**Tudor and KH domain-containing protein (Tdrkh) in Mus musculus**

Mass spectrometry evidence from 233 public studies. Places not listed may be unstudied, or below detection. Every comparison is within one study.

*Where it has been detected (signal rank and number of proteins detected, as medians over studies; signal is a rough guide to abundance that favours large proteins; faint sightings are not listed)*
- round spermatids | #710 of 6100 (2 studies, 580 to 840)
- spermatocytes | #850 of 7000 (1 study)
- NSC-34 cells | #890 of 6300 (1 study)
- Neuro-2a cells | #940 of 6900 (3 studies, 760 to 2400)
- cancer-associated fibroblasts | #1100 of 5500 (1 study)
- full-grown oocytes | #880 of 3200 (2 studies, 830 to 920)
- kidney tubules | #1300 of 6600 (1 study)
- MIN6 cells | #1600 of 8300 (1 study)
- mini-oocytes | #1400 of 6000 (1 study)
- MII oocytes | #1000 of 3000 (3 studies, 940 to 1400)
- oocytes | #990 of 2800 (6 studies, 420 to 1800)
- testis | #1400 of 5500 (8 studies, middle half 1100 to 2100)
- spermatogonia | #1500 of 5900 (2 studies, 1200 to 1700)
- cortical neurons (Mus musculus with West Nile virus) | #1400 of 4800 (1 study)
- spinal cord stem cell cultures | #1400 of 4900 (1 study)
- primary neurons | #2000 of 9200 (1 study)
- Y1 cells | #1200 of 3400 (1 study)
- BV-2 cells | #1700 of 6100 (4 studies, 1700 to 1800)
- immortalized macrophages | #1600 of 4900 (1 study)
- spinal cord neural stem cells | #1800 of 5400 (1 study)
- dentate gyrus | #1700 of 4700 (1 study)
- astrocytes | #2100 of 6800 (2 studies, 2000 to 2200)
- J774A.1 cells | #2000 of 5900 (1 study)
- embryo head | #2300 of 7400 (1 study)
- brown adipose tissue | #2000 of 5300 (6 studies, 1100 to 3600)
- 1-cell embryo | #1300 of 2500 (1 study)
- lens fiber cells | #1400 of 2300 (1 study)
- 2-cell embryo | #1400 of 2200 (1 study)
- Purkinje cells | #1500 of 2600 (1 study)
- mIMCD-3 cells | #2100 of 5100 (2 studies, 1900 to 2300)
- retina | #2200 of 5400 (6 studies, 1300 to 3400)
- morula | #1900 of 4300 (2 studies, 1700 to 2200)
- cultured hippocampal neurons | #2000 of 4400 (1 study)
- cerebellum | #2200 of 5500 (9 studies, middle half 1600 to 2300)
- thalamus | #2800 of 8800 (1 study)
- cortical astrocytes | #2400 of 6500 (1 study)
- cortical neurons | #2400 of 5800 (6 studies, 1500 to 2800)
- N9 microglia | #2500 of 6300 (1 study)
- neural retina | #2500 of 6200 (2 studies, 2200 to 2900)
- lens | #1800 of 3200 (1 study)
- late 1-cell embryo | #2400 of 5200 (2 studies, 1100 to 3600)
- cerebral cortex | #2700 of 6700 (8 studies, middle half 2400 to 3000)
- hippocampal neurons | #2800 of 7300 (2 studies, 2300 to 3300)
- striatum | #2600 of 6100 (6 studies, 2200 to 3500)
- BMA3.1A7 cells | #2500 of 5500 (1 study)
- dorsal root ganglion | #3000 of 7900 (3 studies, 2300 to 4300)
- prefrontal cortex | #2500 of 5700 (2 studies, 2200 to 2900)
- embryonic cerebral cortex | #2600 of 6200 (2 studies, 2200 to 3000)
- hippocampus | #2500 of 5300 (24 studies, middle half 2100 to 2900)
- brain | #2700 of 6000 (27 studies, middle half 2200 to 3500)
- corpus callosum | #2500 of 5100 (2 studies, 2000 to 3100)
- hypothalamus | #2800 of 6300 (5 studies, 2400 to 3400)
- neuroblastoma tumor | #3200 of 8200 (2 studies, 2500 to 3900)
- MutuDC cells | #2900 of 6400 (1 study)
- neural stem cells | #2900 of 6500 (2 studies, 1700 to 4200)
- splenic red pulp macrophages | #2900 of 6400 (1 study)
- MH22a cells | #2900 of 6300 (1 study)
- olfactory bulb | #2700 of 5200 (2 studies, 2200 to 3200)
- inhibitory forebrain neurons | #2300 of 3800 (1 study)
- microglia | #3100 of 6800 (4 studies, 1400 to 3200)
- NIH-3T3 cells | #2600 of 4800 (2 studies, 880 to 4400)
- RAW264.7 cells | #2700 of 5300 (3 studies, 960 to 3200)
- mixed forebrain culture | #2200 of 3300 (1 study)
- brainstem | #2700 of 5000 (2 studies, 2200 to 3200)
- cortical cultures | #2500 of 4200 (1 study)
- pancreatic islets | #3600 of 8400 (3 studies, 2600 to 4900)
- sciatic nerve | #3300 of 7000 (3 studies, 3200 to 4000)
- forebrain | #3500 of 7600 (1 study)
- nucleus accumbens | #3000 of 5400 (1 study)
- heart | #2500 of 3800 (2 studies, 2100 to 2800)
- Th17 cells | #3200 of 6000 (1 study)
- cortical cultures (Mus musculus with Human alphaherpesvirus 1) | #2600 of 4100 (1 study)
- heart left ventricle | #3100 of 5100 (1 study)
- lung tumor | #2900 of 4400 (1 study)
- quadriceps muscle | #2700 of 4000 (1 study)
- B16 cells | #3300 of 5600 (1 study)
- lung adenocarcinoma cells | #3300 of 5500 (1 study)
- hematopoietic progenitor cells | #3600 of 6600 (1 study)
- podocytes | #3900 of 7400 (1 study)
- visceral adipose tissue | #4300 of 8700 (1 study)
- brain endothelial cells | #4000 of 7200 (1 study)
- subcutaneous adipose tissue | #4400 of 8700 (1 study)
- kidney | #5000 of 11000 (1 study)
- B16-F10 cells | #4300 of 7400 (1 study)
- cortex | #3700 of 5400 (2 studies, 2900 to 4500)
- diaphragm | #4000 of 6100 (1 study)
- hepatocytes | #4300 of 7100 (2 studies)
- γδT17 cells | #4000 of 6100 (1 study)
- liver | #4400 of 7300 (11 studies, middle half 3700 to 5100)
- peritoneal macrophages | #4300 of 6800 (1 study)
- IMG microglial cells | #4700 of 7700 (2 studies, 4400 to 4900)
- pancreas | #4800 of 7900 (1 study)
- glomerulus | #4600 of 7400 (2 studies, 3900 to 5300)
- neural progenitor cells | #4300 of 6300 (1 study)
- bone marrow-derived macrophages | #4600 of 7000 (2 studies, 4100 to 5100)
- gonadal white adipocytes | #4800 of 7600 (1 study)
- embryonic stem cells | #4700 of 7200 (1 study)
- glomeruli | #5600 of 9700 (1 study)
- spinal cord macrophages | #5400 of 8400 (1 study)
- fibroblasts | #5500 of 7900 (1 study)

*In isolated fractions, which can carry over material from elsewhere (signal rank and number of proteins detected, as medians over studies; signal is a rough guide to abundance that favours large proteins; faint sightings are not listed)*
- pachytene/diplotene/diakinesis spermatocytes, chromatin | #510 of 2000 (1 study)
- brain, membranes | #730 of 3900 (2 studies, 340 to 1100)
- brown adipose tissue, mitochondria | #880 of 4300 (1 study)
- cerebral cortex, synaptosomes | #960 of 4800 (1 study)
- brown adipocytes, mitochondria | #960 of 3200 (1 study)
- hippocampus, synaptosomes | #1500 of 6400 (2 studies, 1000 to 2000)
- cerebral cortex, synaptoneurosomes | #1900 of 8600 (1 study)

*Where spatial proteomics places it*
- mitochondrion | cortical neurons, liver

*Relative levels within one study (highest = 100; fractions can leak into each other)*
- liver mitochondria 100, brown adipose tissue mitochondria 5, kidney mitochondria 2, heart mitochondria 1
- MII oocytes 100, late 1-cell embryo 92, late 2-cell embryo 61, 4-cell embryo 58, down to blastocyst 24
- BV-2 cells 100, microglia 10, cultured microglia 7
- brain 100, liver 40, kidney 32
- dorsal spinal cord 100, dorsal root ganglion 84, sciatic nerve 49
- fractions of neural stem cells: nucleus 100, whole 77, cytosol 46

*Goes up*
- CD3/CD28 activation for 24 h vs non-stimulated, empty vector [primary CD4+ T cells from mice transduced with an empty vector]: 1.6× (n=4)
- CD3/CD28 activation for 48 h vs non-stimulated, empty vector [primary CD4+ T cells from mice transduced with an empty vector]: 2.1× (n=4)
- Ssbp1 knockout vs control [ultrapure mitochondria isolated from hearts of 17-week-old mice]: 1.5× (n=5)
- 32 °C vs 37 °C, both in 350 mOsm/l medium [quiescent primary lung fibroblasts from mice, grown to confluence in culture]: 1.3× (n=2)
- Ndufs4 knockout vs non-targeting control [allograft tumors of mouse melanoma cells grown in C57BL/6 mice]: 1.5× (n=4)
- E15.5 vs E14 [neocortex lysate of CD-1 mice]: 1.8× (n=3)
- valinomycin with oleic acid vs valinomycin alone [mouse NIH-3T3 fibroblasts]: 1.5× (n=3)
- 24 h 2D culture of primary hepatocytes vs whole liver [primary hepatocytes isolated from liver of adult male C57BL/6NTac mice and 2D-cultured vs liver of adult male C57BL/6NTac mice]: 2.2× (n=8)
- CAG-TFAM overexpression vs control [skeletal muscle of C57BL/6N mice]: 2.5× (n=4)
- zygotene vs leptotene spermatocytes [sorted male germ cells from mouse testis]: 1.7× (n=3)
- pathogenic Th2 (TSLP + anti-GITR) vs classical Th2 polarisation, in HDAC1 knockout cells [in vitro polarised CD4+ T cells from spleen and lymph nodes of mice]: 1.7× (n=4)

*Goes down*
- blastocyst vs full-grown oocyte [blastocysts from C57BL/6J female x PWK/PhJ male mice, cultured in vitro from 8-cell embryos vs full-grown oocytes of C57BL/6J female mice]: quantified only in Full-grown oocyte (n=2)
- high-fat diet vs normal chow diet [interscapular brown adipose tissue of mice]: 1.4× (n=4)
- day 3 vs day 0 of reprogramming, CYLD-deficient [mouse embryonic fibroblasts and early iPSC colonies during reprogramming with Yamanaka factors]: 1.8× (n=3)
- Rbm20 R636Q knock-in vs wild type [NP-40 soluble fraction of left ventricles of 14-17 week old mice]: 1.4× (n=6)
- DEN-induced tumor vs nontumor tissue of DEN-treated mice [mitochondria isolated from liver of adult C3H/HeJ mice]: 1.6× (n=9)
- CDAHFD vs regular chow [liver of mice]: 1.5× (n=6)
- hepatocyte Tsc1 knockout vs wild type [livers of adult female mice after 24 h fasting]: 1.4× (n=4)
- hepatocyte Tsc1 knockout with RagA GTP vs wild type [livers of adult female mice after 24 h fasting]: 1.3× (n=4)
- high-fat diet vs normal chow diet [liver of mice]: 2× (n=8)
- Neisseria OMVs (50 µg/mL, 24 h) vs PBS [mouse macrophages in culture]: 2× (n=3)
- tirapazamine-resistant subline (kept in 5 µM tirapazamine) vs parental line [mouse MH22a hepatoma cells]: 1.3× (n=3)
- 4F mini-oocytes (day 21) vs in vivo fully grown oocytes [oocyte-like cells (mini-oocytes) induced in culture from mouse embryonic stem cells vs fully grown oocytes collected from ovaries of mice]: 2× (n=3)
- 8F mini-oocytes (day 21) vs in vivo fully grown oocytes [oocyte-like cells (mini-oocytes) induced in culture from mouse embryonic stem cells vs fully grown oocytes collected from ovaries of mice]: 2.6× (n=3)
- beta-cell Vps41 knockout vs floxed control [pancreatic islets of female mice]: 1.6× (n=3)
- IFN-γ and LPS (24 h) vs untreated [mouse RAW264.7 macrophage cell line]: 2.7× (n=3, technical repeats)
- round spermatids vs late diplotene spermatocytes [sorted male germ cells from mouse testis]: 1.6× (n=3)
- Stra8-Cre Rnu11 (U11 snRNA) knockout vs control [testes of postnatal day 14 mice]: 1.5× (n=3)

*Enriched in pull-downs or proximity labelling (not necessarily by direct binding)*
- wild-type bait pull-down vs control pull-down [affinity pull-downs from cultured mouse cells]: 2.1× (n=3)
- TUBA4A pull-down vs GFP alone [affinity pull-downs from cultured mouse cells]: 10× (n=8)
- Advillin-Cre TurboID vs Cre-negative control, both given biotin water [streptavidin pull-downs from L3-L5 dorsal root ganglia of adult mice fed biotin water]: quantified only in TurboID neurons (n=8)

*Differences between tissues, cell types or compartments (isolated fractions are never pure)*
- isolated brain endothelial cells vs full brain tissue [Mus musculus]: 3.9× lower (n=4)
- cerebellum vs hippocampus, males [Mus musculus synaptic membranes]: 2.1× higher (n=4)
- cerebellum vs frontal cortex [Mus musculus]: 1.6× higher (n=8)
- kidney vs liver [Mus musculus mitochondria]: 48× lower (n=5)
- kidney vs brain [Mus musculus]: 3.2× lower (n=2)
- liver vs heart [Mus musculus mitochondria]: 110× higher (n=5)
- liver vs brain [Mus musculus]: 2.5× lower (n=2)
- nucleus vs cytosol [mouse neural stem cells]: 2.1× higher (n=4)